## Zymomonas mobilis TonB-dependent receptor plug (ZMO0795)

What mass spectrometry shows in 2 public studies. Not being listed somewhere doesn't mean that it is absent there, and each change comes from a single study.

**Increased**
  anaerobic minimal-medium cultures of Zymomonas mobilis ZM4 grown on glucose | ammonium-limited shift to N2 fixation (1 h) vs ammonium-replete control at 1 h | 19x (n=2)
  anaerobic minimal-medium cultures of Zymomonas mobilis ZM4 grown on glucose | ammonium-limited shift to N2 fixation (2 h) vs ammonium-replete control at 2 h | 11x (n=2)
  anaerobic minimal-medium cultures of Zymomonas mobilis ZM4 grown on glucose | 6 h vs first sample during ammonium-limited shift to N2 fixation | 47x (n=3)

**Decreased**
  Zymomonas mobilis ZM4 cultures in minimal glucose medium | oxygen exposure for 60 min vs anaerobic time zero | 1.6x (n=3)
  Zymomonas mobilis ZM4 cultures in minimal glucose medium | oxygen exposure for 120 min vs anaerobic time zero | 2.3x (n=3)